# Citrate synthase, mitochondrial (Cs) in Rattus norvegicus

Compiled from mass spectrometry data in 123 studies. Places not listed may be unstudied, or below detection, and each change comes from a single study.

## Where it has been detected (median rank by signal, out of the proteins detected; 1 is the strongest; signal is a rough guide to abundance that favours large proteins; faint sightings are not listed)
  spermatocytes: no. 24 of 4300 (1 study)
  cerebellum molecular layer: no. 32 of 5100 (1 study)
  Sertoli cells: no. 32 of 4400 (1 study)
  cerebellar white matter: no. 34 of 4900 (1 study)
  left ventricle: no. 38 of 5400 (1 study)
  right ventricle: no. 34 of 3200 (2 studies, 33 to 36)
  nucleus accumbens: no. 48 of 5900 (2 studies, 36 to 61)
  spinal dorsal horn: no. 27 of 1700 (1 study)
  spermatids: no. 44 of 4200 (1 study)
  heart left ventricle: no. 42 of 3000 (6 studies, 25 to 80)
  oligodendrocyte precursor cells: no. 55 of 3400 (1 study)
  cortical neurons: no. 58 of 3300 (2 studies, 50 to 65)
  right atrium: no. 76 of 5700 (1 study)
  neocortex: no. 59 of 3300 (1 study)
  heart: no. 48 of 2100 (14 studies, middle half 36 to 60)
  lateral septum: no. 66 of 3800 (1 study)
  cardiomyocytes: no. 59 of 3000 (3 studies, 35 to 140)
  left atrium: no. 81 of 5600 (1 study)
  spinal cord: no. 82 of 5500 (4 studies, 55 to 130)
  brain: no. 62 of 3000 (8 studies, middle half 55 to 78)
  medial prefrontal cortex: no. 79 of 4500 (1 study)
  heart ventricle: no. 57 of 2100 (1 study)
  hippocampus: no. 86 of 3800 (10 studies, middle half 73 to 99)
  trigeminal ganglion: no. 110 of 4800 (1 study)
  atrial cardiomyocytes: no. 100 of 4400 (1 study)
  frontal cortex: no. 120 of 5800 (2 studies, 70 to 160)
  INS-1E cells: no. 120 of 6300 (2 studies, 88 to 160)
  medial amygdala: no. 110 of 4500 (1 study)
  glomerulus: no. 130 of 6200 (1 study)
  cerebral cortex: no. 110 of 3900 (1 study)
  kidney tubules: no. 130 of 5900 (1 study)
  ovary: no. 89 of 2400 (1 study)
  bone marrow mesenchymal stromal cells: no. 170 of 7300 (1 study)
  INS-1 cells: no. 140 of 5000 (1 study)
  R28 cells: no. 140 of 4200 (1 study)
  RCS cells: no. 140 of 3400 (1 study)
  muscle: no. 90 of 1400 (1 study)
  primitive heart tube: no. 220 of 7100 (1 study)
  submandibular gland: no. 180 of 4700 (1 study)
  INS-1 832/13 cells: no. 160 of 3200 (1 study)
  plantaris muscle: no. 97 of 1100 (1 study)
  tibialis anterior muscle: no. 76 of 640 (1 study)
  cardiac fibroblasts: no. 160 of 2800 (1 study)
  testis: no. 170 of 3000 (4 studies, 140 to 460)
  kidney: no. 200 of 4000 (6 studies, 150 to 400)
  skeletal muscle: no. 160 of 2600 (2 studies, 77 to 240)
  cultured neuronal cells: no. 270 of 6300 (1 study)
  cochlea: no. 160 of 2000 (1 study)
  NR8383 cells: no. 220 of 3700 (2 studies, 190 to 250)
  thymus: no. 230 of 3800 (1 study)
  prostate: no. 240 of 3900 (1 study)
  colon: no. 190 of 1800 (1 study)
  gastrocnemius muscle: no. 90 of 400 (1 study)
  heart primordium: no. 420 of 7200 (1 study)
  retina: no. 140 of 690 (1 study)
  C6 cells: no. 170 of 1100 (2 studies, 160 to 180)
  lung: no. 390 of 5100 (3 studies, 380 to 720)
  astrocytes: no. 280 of 2200 (2 studies, 260 to 310)
  NR8383 macrophages: no. 250 of 1300 (1 study)
  ependymal cells: no. 250 of 1100 (1 study)
  neurointermediate lobe of pituitary: no. 670 of 7400 (2 studies, 620 to 730)
  liver microtissues: no. 240 of 880 (1 study)
  skin: no. 230 of 780 (1 study)
  spleen: no. 440 of 2600 (1 study)
  PC12 cells: no. 530 of 3700 (2 studies, 220 to 840)
  liver: no. 500 of 3300 (11 studies, middle half 380 to 550)
  primary hepatocytes: no. 480 of 2200 (1 study)
  blood: no. 480 of 1400 (1 study)
  cerebrospinal fluid: no. 500 of 990 (1 study)
  bronchoalveolar lavage fluid: no. 670 of 1100 (1 study)
  biotube graft: no. 1100 of 1600 (1 study)

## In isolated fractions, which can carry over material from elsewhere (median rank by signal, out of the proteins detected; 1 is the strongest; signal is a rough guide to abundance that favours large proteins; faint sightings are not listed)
  INS-1E cells, membranes: no. 54 of 9300 (1 study)
  hippocampus, synaptosomes: no. 33 of 2100 (1 study)
  frontal cortex, synaptosomes: no. 100 of 6700 (1 study)
  striatum, membranes: no. 63 of 2400 (1 study)
  cultured neurons, membranes: no. 98 of 2300 (1 study)
  right ventricle, mitochondria: no. 130 of 2500 (1 study)
  prefrontal cortex, synaptosol: no. 74 of 850 (1 study)
  hippocampus, synaptoneurosomes: no. 160 of 3800 (1 study)
  prefrontal cortex, non-synaptic mitochondria: no. 83 of 960 (1 study)
  outer renal cortex, depleted of abundant proteins: no. 140 of 1500 (1 study)
  juxtamedullary renal cortex, depleted of abundant proteins: no. 140 of 1500 (1 study)
  prefrontal cortex, cytosol: no. 140 of 1200 (2 studies)
  forebrain, postsynaptic density lattice: no. 79 of 360 (1 study)
  prefrontal cortex, synaptosomes: no. 180 of 1800 (1 study)
  INS-1E cells, nucleus: no. 720 of 9300 (1 study)
  PC12 cells, culture medium: no. 290 of 1200 (1 study)
  brain, synaptic vesicles: no. 660 of 3200 (1 study)
  L6 myoblasts, membranes: no. 1000 of 6200 (1 study)

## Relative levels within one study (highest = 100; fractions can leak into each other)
  left ventricle 100, right ventricle 99, right atrium 38, left atrium 36
  heart 100, skeletal muscle 48, brain 41, kidney 13, down to spleen 4
  skeletal muscle 100, kidney 78, testis 47, lung 28
  brain 100, kidney 49, testis 39, liver 24
  fractions of INS-1E cells: membranes 100, whole 43, nucleus 15, cytoplasm 1

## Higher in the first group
  angiotumoroid (tumor cells plus microvascular fragments) vs microvascular fragment spheroid [angiotumoroids of primary rat breast tumor cells co-cultured with adipose-derived microvascular fragments in low-attachment culture vs spheroids of rat adipose-derived microvascular fragments grown in low-attachment culture]: 1.8x (n=4)
  7-day myotubes vs undifferentiated myoblasts [membrane-enriched fraction of rat L6 myoblast cell line differentiated into myotubes]: 1.6x (n=3)
  ATG5 knockout vs wild type [rat PC12 cells (total cell lysate)]: 3.1x (n=3)

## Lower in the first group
  Tbx18 transduction vs GFP transduction [neonatal rat ventricular myocytes in culture]: 1.4x (n=5)
  VAMP7 knockout vs wild type [secreted proteins in the culture medium of rat PC12 cells]: 4.6x (n=3)

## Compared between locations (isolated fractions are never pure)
  synaptic vesicle fraction vs synaptosome fraction [Rattus norvegicus brain]: 57x lower (n=3)
  brain vs liver [Rattus norvegicus]: 4.2x higher (n=3)
  C6 glioma cells vs astrocytes [Rattus norvegicus]: 1.5x higher (n=11)
  cardiac fibroblasts vs cardiomyocytes [Rattus norvegicus]: 2.5x lower (n=3)
  cytoplasm vs total lysate [Rattus norvegicus INS-1E cells]: 57x lower (n=3)
  membrane fraction vs total lysate [Rattus norvegicus INS-1E cells]: 1.8x higher (n=3)
  nucleus vs total lysate [Rattus norvegicus INS-1E cells]: 3x lower (n=3)
  kidney vs lung [Rattus norvegicus]: 2.8x higher (n=8, technical repeats)
  kidney vs liver [Rattus norvegicus]: 2x higher (n=3)
  left atrium vs left ventricle [heart tissue of rats]: 2.7x lower (n=3)
  liver vs brain [Rattus norvegicus]: 7.1x lower (n=8, technical repeats)
  lung vs kidney [Rattus norvegicus]: 3x lower (n=4)
  skeletal muscle vs liver, both fresh frozen [Rattus norvegicus]: 11x higher (n=4)
  right atrium vs right ventricle [heart tissue of rats]: 2.6x lower (n=3)
  testis vs liver, both fresh frozen [Rattus norvegicus]: 2.4x higher (n=4)
  testis vs kidney [Rattus norvegicus]: 1.6x lower (n=4)
  testis vs liver [Rattus norvegicus]: 1.7x higher (n=3)